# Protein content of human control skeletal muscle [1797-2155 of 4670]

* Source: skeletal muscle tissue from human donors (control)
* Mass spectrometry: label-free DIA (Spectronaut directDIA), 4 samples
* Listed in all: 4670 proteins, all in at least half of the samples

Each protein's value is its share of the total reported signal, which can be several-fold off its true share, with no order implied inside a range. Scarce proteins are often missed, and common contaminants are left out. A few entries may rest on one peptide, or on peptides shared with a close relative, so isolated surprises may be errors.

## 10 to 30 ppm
* ABC-type organic anion transporter ABCA8 (ABCA8)
* ATP-binding cassette sub-family F member 2 (ABCF2)
* Tyrosine-protein kinase ABL2 (ABL2)
* BRISC complex subunit Abraxas 2 (ABRAXAS2)
* Complex I assembly factor ACAD9, mitochondrial (ACAD9)
* Short/branched chain specific acyl-CoA dehydrogenase, mitochondrial (ACADSB)
* Acetyl-CoA acetyltransferase, cytosolic (ACAT2)
* Medium-chain acyl-CoA ligase ACSF2, mitochondrial (ACSF2)
* Acylphosphatase-1 (ACYP1)
* Adenosine kinase (ADK)
* ADP-ribosylhydrolase ARH1 (ADPRH)
* Acylglycerol kinase, mitochondrial (AGK)
* 1-acyl-sn-glycerol-3-phosphate acyltransferase gamma (AGPAT3)
* Protein AHNAK2 (AHNAK2)
* RAC-beta serine/threonine-protein kinase (AKT2)
* THO complex subunit 4 (ALYREF)
* Ankyrin-2 (ANK2)
* Rabankyrin-5 (ANKFY1)
* Anoctamin-10 (ANO10)
* Anosmin-1 (ANOS1)
* Apolipoprotein A-IV (APOA4)
* DCC-interacting protein 13-alpha (APPL1)
* Rho GTPase-activating protein 17 (ARHGAP17)
* E3 ubiquitin-protein ligase ARIH2 (ARIH2)
* ADP-ribosylation factor-like protein 1 (ARL1)
* Armadillo repeat-containing protein 1 (ARMC1)
* Actin-related protein 2/3 complex subunit 5-like protein (ARPC5L)
* Aspartyl/asparaginyl beta-hydroxylase (ASPH)
* V-type proton ATPase catalytic subunit A (ATP6V1A)
* V-type proton ATPase subunit E 1 (ATP6V1E1)
* Phospholipid-transporting ATPase IC (ATP8B1)
* Methylglutaconyl-CoA hydratase, mitochondrial (AUH)
* Beta-2-microglobulin (B2M)
* BRISC and BRCA1-A complex member 2 (BABAM2)
* BBSome complex member BBS1 (BBS1)
* B-cell receptor-associated protein 29 (BCAP29)
* Serine hydrolase BPHL (BPHL)
* 3'(2'),5'-bisphosphate nucleotidase 1 (BPNT1)
* BRO1 domain-containing protein BROX (BROX)
* Transcription factor BTF3 (BTF3)
* Transcription factor BTF3 homolog 4 (BTF3L4)
* eIF5-mimic protein 2 (BZW1)
* Complement C1r subcomponent (C1R)
* Complement C2 (C2)
* Complement component C6 (C6)
* Complement component C8 alpha chain (C8A)
* Complement component C8 beta chain (C8B)
* Complement component C8 gamma chain (C8G)
* Uncharacterized protein C8orf48 (C8orf48)
* Cathelicidin antimicrobial peptide (CAMP)
* Caspase recruitment domain-containing protein 9 (CARD9)
* Carnosine synthase 1 (CARNS1)
* Cysteine--tRNA ligase, cytoplasmic (CARS1)
* ADP-ribosyl cyclase/cyclic ADP-ribose hydrolase 1 (CD38)
* Cadherin-5 (CDH5)
* CDP-diacylglycerol--inositol 3-phosphatidyltransferase (CDIPT)
* Cyclin-dependent kinase 3 (CDK3)
* CDK5 regulatory subunit-associated protein 3 (CDK5RAP3)
* Protein CDV3 homolog (CDV3)
* Centromere protein V (CENPV)
* Cilia- and flagella-associated protein 43 (CFAP43)
* Coiled-coil-helix-coiled-coil-helix domain-containing protein 7 (CHCHD7)
* Charged multivesicular body protein 3 (CHMP3)
* Charged multivesicular body protein 6 (CHMP6)
* CDGSH iron-sulfur domain-containing protein 2 (CISD2)
* Creatine kinase U-type, mitochondrial (CKMT1A)
* Clathrin interactor 1 (CLINT1)
* CAP-Gly domain-containing linker protein 2 (CLIP2)
* Citramalyl-CoA lyase, mitochondrial (CLYBL)
* 2',3'-cyclic-nucleotide 3'-phosphodiesterase (CNP)
* COP9 signalosome complex subunit 8 (COPS8)
* Coatomer subunit zeta-1 (COPZ1)
* NADPH-dependent 3-demethoxyubiquinone 3-hydroxylase, mitochondrial (COQ7)
* Coronin-1C (CORO1C)
* Copine-1 (CPNE1)
* Protein cereblon (CRBN)
* Cysteine-rich protein 2 (CRIP2)
* Casein kinase II subunit beta (CSNK2B)
* C-terminal-binding protein 1 (CTBP1)
* Cathepsin B (CTSB)
* Src substrate cortactin (CTTN)
* Spliceosome-associated protein CWC27 homolog (CWC27)
* Small ribosomal subunit protein mS29 (DAP3)
* Aspartate--tRNA ligase, mitochondrial (DARS2)
* Drebrin-like protein (DBNL)
* Lipoamide acyltransferase component of branched-chain alpha-keto acid dehydrogenase complex, mitochondrial (DBT)
* DDB1- and CUL4-associated factor 7 (DCAF7)
* DDB1- and CUL4-associated factor 8 (DCAF8)
* Dynactin subunit 4 (DCTN4)
* DCN1-like protein 1 (DCUN1D1)
* Putative hydrolase DDAH2 (DDAH2)
* DDRGK domain-containing protein 1 (DDRGK1)
* Probable ATP-dependent RNA helicase DDX17 (DDX17)
* Delta(24)-sterol reductase (DHCR24)
* Diablo IAP-binding mitochondrial protein (DIABLO)
* H/ACA ribonucleoprotein complex subunit DKC1 (DKC1)
* DnaJ homolog subfamily B member 2 (DNAJB2)
* Deoxyribonuclease-1-like 1 (DNASE1L1)
* Dynamin-2 (DNM2)
* Dolichol-phosphate mannosyltransferase subunit 1 (DPM1)
* Dihydropyrimidinase-related protein 4 (DPYSL4)
* Developmentally-regulated GTP-binding protein 1 (DRG1)
* D-aminoacyl-tRNA deacylase 1 (DTD1)
* Cytoplasmic dynein 1 intermediate chain 2 (DYNC1I2)
* Cytoplasmic dynein 1 light intermediate chain 2 (DYNC1LI2)
* Dynein light chain 1, cytoplasmic (DYNLL1)
* Dynein light chain Tctex-type 1 (DYNLT1)
* EGF-containing fibulin-like extracellular matrix protein 1 (EFEMP1)
* Eukaryotic translation initiation factor 2A (EIF2A)
* Translation initiation factor eIF2B subunit alpha (EIF2B1)
* Translation initiation factor eIF2B subunit beta (EIF2B2)
* Translation initiation factor eIF2B subunit epsilon (EIF2B5)
* Eukaryotic translation initiation factor 3 subunit I (EIF3I)
* Eukaryotic translation initiation factor 3 subunit M (EIF3M)
* Eukaryotic translation initiation factor 5B (EIF5B)
* ER membrane protein complex subunit 2 (EMC2)
* ER membrane protein complex subunit 3 (EMC3)
* ER membrane protein complex subunit 6 (EMC6)
* Bifunctional glutamate/proline--tRNA ligase (EPRS1)
* Ezrin (EZR)
* Coagulation factor XII (F12)
* FAS-associated factor 1 (FAF1)
* Protein FAM98A (FAM98A)
* FAST kinase domain-containing protein 2, mitochondrial (FASTKD2)
* Fructose-1,6-bisphosphatase 1 (FBP1)
* Fermitin family homolog 1 (FERMT1)
* Fermitin family homolog 3 (FERMT3)
* FERM and PDZ domain-containing protein 1 (FRMPD1)
* Protein furry homolog-like (FRYL)
* Tissue alpha-L-fucosidase (FUCA1)
* Ras GTPase-activating protein-binding protein 2 (G3BP2)
* Glycine amidinotransferase, mitochondrial (GATM)
* 2-amino-3-ketobutyrate coenzyme A ligase, mitochondrial (GCAT)
* Stalled ribosome sensor GCN1 (GCN1)
* Glycerophosphodiester phosphodiesterase 1 (GDE1)
* Glia maturation factor beta (GMFB)
* Guanine nucleotide-binding protein subunit alpha-13 (GNA13)
* Phosphatidylinositol-glycan-specific phospholipase D (GPLD1)
* G-rich sequence factor 1 (GRSF1)
* Factor VII-activating protease (HABP2)
* Histidine--tRNA ligase, mitochondrial (HARS2)
* Potassium/sodium hyperpolarization-activated cyclic nucleotide-gated channel 1 (HCN1)
* 5'-deoxynucleotidase HDDC2 (HDDC2)
* Heme-binding protein 1 (HEBP1)
* Hexokinase-2 (HK2)
* High mobility group protein HMG-I/HMG-Y (HMGA1)
* Heterogeneous nuclear ribonucleoprotein A0 (HNRNPA0)
* Homer protein homolog 2 (HOMER2)
* Heat shock 70 kDa protein 12B (HSPA12B)
* Heat shock protein 105 kDa (HSPH1)
* Protein HTATIP2 (HTATIP2)
* Hypoxia up-regulated protein 1 (HYOU1)
* Insulin-like growth factor-binding protein 5 (IGFBP5)
* Immunoglobulin heavy constant delta (IGHD)
* Immunoglobulin heavy variable 2-5 (IGHV2-5)
* Immunoglobulin kappa variable 1-8 (IGKV1-8)
* Immunoglobulin kappa variable 3D-15 (IGKV3D-15)
* Immunoglobulin lambda variable 8-61 (IGLV8-61)
* 2-hydroxyacyl-CoA lyase 2 (ILVBL)
* Ras GTPase-activating-like protein IQGAP1 (IQGAP1)
* Isochorismatase domain-containing protein 2 (ISOC2)
* Integrin alpha-1 (ITGA1)
* KIF-binding protein (KIFBP)
* Kinesin light chain 4 (KLC4)
* Laminin subunit alpha-5 (LAMA5)
* Lysosome-associated membrane glycoprotein 1 (LAMP1)
* Leucine--tRNA ligase, cytoplasmic (LARS1)
* LIM and SH3 domain protein 1 (LASP1)
* Probable D-lactate dehydrogenase, mitochondrial (LDHD)
* LIM and calponin homology domains-containing protein 1 (LIMCH1)
* LIM and senescent cell antigen-like-containing domain protein 1 (LIMS1)
* Protein LLP homolog (LLPH)
* VIP36-like protein (LMAN2L)
* Lysyl oxidase homolog 2 (LOXL2)
* Lysophospholipid acyltransferase 5 (LPCAT3)
* Leucine-rich repeat-containing protein 59 (LRRC59)
* Protein mago nashi homolog (MAGOH/MAGOHB)
* Dual specificity mitogen-activated protein kinase kinase 4 (MAP2K4)
* Mitogen-activated protein kinase 3 (MAPK3)
* MAP kinase-activated protein kinase 2 (MAPKAPK2)
* Microtubule-associated protein RP/EB family member 1 (MAPRE1)
* Methionine--tRNA ligase, cytoplasmic (MARS1)
* LRP chaperone MESD (MESD)
* Mitofusin-2 (MFN2)
* Multimerin-2 (MMRN2)
* MOB-like protein phocein (MOB4)
* Mannosyl-oligosaccharide glucosidase (MOGS)
* Helicase MOV-10 (MOV10)
* Myeloperoxidase (MPO)
* Ras-related protein M-Ras (MRAS)
* Macrophage mannose receptor 1 (MRC1)
* Large ribosomal subunit protein uL1m (MRPL1)
* Large ribosomal subunit protein uL23m (MRPL23)
* Large ribosomal subunit protein uL24m (MRPL24)
* Large ribosomal subunit protein mL38 (MRPL38)
* Large ribosomal subunit protein mL40 (MRPL40)
* Large ribosomal subunit protein mL55 (MRPL55)
* Small ribosomal subunit protein bS16m (MRPS16)
* Small ribosomal subunit protein mS40 (MRPS18B)
* DNA mismatch repair protein Msh6 (MSH6)
* Protein LYRIC (MTDH)
* Myotubularin (MTM1)
* Metaxin-1 (MTX1)
* Myosin light chain kinase, smooth muscle (MYLK)
* Myocilin (MYOC)
* N-alpha-acetyltransferase 15, NatA auxiliary subunit (NAA15)
* N-alpha-acetyltransferase 30 (NAA30)
* Neurobeachin-like protein 1 (NBEAL1)
* Neutral cholesterol ester hydrolase 1 (NCEH1)
* SH2/SH3 adapter protein NCK1 (NCK1)
* NADH dehydrogenase [ubiquinone] 1 alpha subcomplex assembly factor 2 (NDUFAF2)
* NADH dehydrogenase [ubiquinone] 1 alpha subcomplex assembly factor 3 (NDUFAF3)
* NADH dehydrogenase [ubiquinone] flavoprotein 3, mitochondrial (NDUFV3)
* Sialidase-3 (NEU3)
* Nuclear factor 1 X-type (NFIX)
* NHL repeat-containing protein 2 (NHLRC2)
* Nicotinamide/nicotinic acid mononucleotide adenylyltransferase 3 (NMNAT3)
* Nucleolar protein 3 (NOL3)
* BOS complex subunit NOMO3 (NOMO3/NOMO2)
* Nitric oxide synthase 1 (NOS1)
* Nardilysin (NRDC)
* 5'-nucleotidase domain-containing protein 1 (NT5DC1)
* N-terminal Xaa-Pro-Lys N-methyltransferase 1 (NTMT1)
* Iron-sulfur cluster transfer protein NUBPL (NUBPL)
* NudC domain-containing protein 2 (NUDCD2)
* Tudor-interacting repair regulator protein (NUDT16L1)
* Acyl-coenzyme A diphosphatase NUDT19 (NUDT19)
* Olfactomedin-like protein 3 (OLFML3)
* Metalloendopeptidase OMA1, mitochondrial (OMA1)
* Deubiquitinase OTUD6B (OTUD6B)
* Protein kinase C and casein kinase substrate in neurons protein 2 (PACSIN2)
* Platelet-activating factor acetylhydrolase IB subunit alpha1 (PAFAH1B3)
* Polyadenylate-binding protein-interacting protein 1 (PAIP1)
* Procollagen C-endopeptidase enhancer 1 (PCOLCE)
* Programmed cell death protein 6 (PDCD6)
* 3',5'-cyclic-AMP phosphodiesterase 4A (PDE4A)
* [Pyruvate dehydrogenase [acetyl-transferring]]-phosphatase 1, mitochondrial (PDP1)
* Serine/threonine-protein phosphatase PGAM5, mitochondrial (PGAM5)
* N-acetylmuramoyl-L-alanine amidase (PGLYRP2)
* Phosphoacetylglucosamine mutase (PGM3)
* Pleckstrin homology-like domain family A member 3 (PHLDA3)
* Phosphatidylinositol 5-phosphate 4-kinase type-2 beta (PIP4K2B)
* Phosphatidylinositol transfer protein alpha isoform (PITPNA)
* Phosphatidylinositol transfer protein beta isoform (PITPNB)
* Pyruvate kinase PKLR (PKLR)
* Pleckstrin homology domain-containing family F member 1 (PLEKHF1)
* Phospholipid phosphatase 3 (PLPP3)
* Mitochondrial-processing peptidase subunit alpha (PMPCA)
* Mitochondrial-processing peptidase subunit beta (PMPCB)
* Polyribonucleotide nucleotidyltransferase 1, mitochondrial (PNPT1)
* Peptidyl-prolyl cis-trans isomerase D (PPID)
* Protein phosphatase 1 regulatory subunit 12B (PPP1R12B)
* Protein phosphatase inhibitor 2 (PPP1R2)
* Serine/threonine-protein phosphatase 2A 56 kDa regulatory subunit delta isoform (PPP2R5D)
* Calcineurin subunit B type 1 (PPP3R1)
* Vitamin K-dependent protein S (PROS1)
* Ribose-phosphate pyrophosphokinase 1 (PRPS1)
* Phosphoribosyltransferase domain-containing protein 1 (PRTFDC1)
* Prosaposin (PSAP)
* 26S proteasome non-ATPase regulatory subunit 5 (PSMD5)
* Prostaglandin reductase 1 (PTGR1)
* Prostaglandin reductase 3 (PTGR3)
* Parvalbumin alpha (PVALB)
* Ras-related protein Rab-5C (RAB5C)
* Ras-related protein Ral-B (RALB)
* RNA-binding protein Raly (RALY)
* RNA-binding Raly-like protein (RALYL)
* Ran-specific GTPase-activating protein (RANBP1)
* RNA-binding protein 8A (RBM8A)
* Protein RER1 (RER1)
* Regucalcin (RGN)
* Regulator of microtubule dynamics protein 1 (RMDN1)
* E3 ubiquitin-protein ligase RNF114 (RNF114)
* E3 ubiquitin-protein ligase RNF170 (RNF170)
* RNA-binding protein with serine-rich domain 1 (RNPS1)
* Roundabout homolog 2 (ROBO2)
* Replication protein A 14 kDa subunit (RPA3)
* Large ribosomal subunit protein eL19 (RPL19)
* Small ribosomal subunit protein uS19 (RPS15)
* Ras-related GTP-binding protein A (RRAGA)
* Ribonucleoside-diphosphate reductase subunit M2 B (RRM2B)
* RuvB-like 1 (RUVBL1)
* RWD domain-containing protein 4 (RWDD4)
* Protein S100-A10 (S100A10)
* Scaffold attachment factor B2 (SAFB2)
* Stearoyl-CoA desaturase (SCD)
* Sec1 family domain-containing protein 1 (SCFD1)
* Sterol carrier protein 2 (SCP2)
* Succinate dehydrogenase [ubiquinone] cytochrome b small subunit, mitochondrial (SDHD)
* Protein transport protein Sec23A (SEC23A)
* Protein transport protein Sec31A (SEC31A)
* Kallistatin (SERPINA4)
* Serpin B8 (SERPINB8)
* Alpha-2-antiplasmin (SERPINF2)
* Protein SET (SET)
* Actin-histidine N-methyltransferase (SETD3)
* Splicing factor, proline- and glutamine-rich (SFPQ)
* Adapter SH3BGRL (SH3BGRL)
* Protein shisa-4 (SHISA4)
* Serine hydroxymethyltransferase, mitochondrial (SHMT2)
* Superkiller complex protein 8 (SKIC8)
* Equilibrative nucleoside transporter 1 (SLC29A1)
* Solute carrier family 2, facilitated glucose transporter member 4 (SLC2A4)
* Choline transporter-like protein 2 (SLC44A2)
* Clathrin coat assembly protein AP180 (SNAP91)
* Small nuclear ribonucleoprotein-associated proteins B and B' (SNRPB)
* Small nuclear ribonucleoprotein F (SNRPF)
* NHP2-like protein 1 (SNU13)
* Sorting nexin-12 (SNX12)
* Sorting nexin-9 (SNX9)
* Signal peptidase complex subunit 2 (SPCS2)
* Mitochondrial inner membrane m-AAA protease component paraplegin (SPG7)
* Sulfide:quinone oxidoreductase, mitochondrial (SQOR)
* Sequestosome-1 (SQSTM1)
* Serine/arginine-rich splicing factor 10 (SRSF10)
* Sarcospan (SSPN)
* Signal transducer and activator of transcription 3 (STAT3)
* Signal transducer and activator of transcription 5B (STAT5B)
* Syntaxin-7 (STX7)
* SUN domain-containing protein 2 (SUN2)
* Sulfite oxidase, mitochondrial (SUOX)
* Tubulin-specific chaperone A (TBCA)
* Thrombospondin-1 (THBS1)
* Thrombospondin-4 (THBS4)
* Thimet oligopeptidase (THOP1)
* TIP41-like protein (TIPRL)
* Transketolase (TKT)
* Transmembrane emp24 domain-containing protein 9 (TMED9)
* Sigma intracellular receptor 2 (TMEM97)
* Trimethyllysine dioxygenase, mitochondrial (TMLHE)
* Thioredoxin-related transmembrane protein 2 (TMX2)
* Transportin-1 (TNPO1)
* Mitochondrial import receptor subunit TOM22 homolog (TOMM22)
* Torsin-1A-interacting protein 1 (TOR1AIP1)
* Two pore channel protein 1 (TPCN1)
* Tumor protein D54 (TPD52L2)
* Tubulin polymerization-promoting protein family member 3 (TPPP3)
* Transformer-2 protein homolog beta (TRA2B)
* E3 ubiquitin/ISG15 ligase TRIM25 (TRIM25)
* Tumor susceptibility gene 101 protein (TSG101)
* Tubulin alpha chain-like 3 (TUBAL3)
* Tubulin beta-3 chain (TUBB3)
* Ubiquitin-like modifier-activating enzyme 6 (UBA6)
* Ubiquitin-associated domain-containing protein 1 (UBAC1)
* Ubiquitin-associated protein 2-like (UBAP2L)
* Ubiquitin-protein ligase E3C (UBE3C)
* UBX domain-containing protein 1 (UBXN1)
* Ubiquitin carboxyl-terminal hydrolase isozyme L1 (UCHL1)
* Ubiquitin carboxyl-terminal hydrolase isozyme L3 (UCHL3)
* Cytochrome b-c1 complex subunit 10 (UQCR11)
* Ubiquitin carboxyl-terminal hydrolase 24 (USP24)
* Ubiquitin carboxyl-terminal hydrolase 7 (USP7)
* Prefoldin subunit 3 (VBP1)
* Vitamin K epoxide reductase complex subunit 1 (VKORC1)
* WD repeat- and FYVE domain-containing protein 4 (WDFY4)
* Protein Wiz (WIZ)
* Exportin-7 (XPO7)
* Synaptobrevin homolog YKT6 (YKT6)
* Protein archease (ZBTB8OS)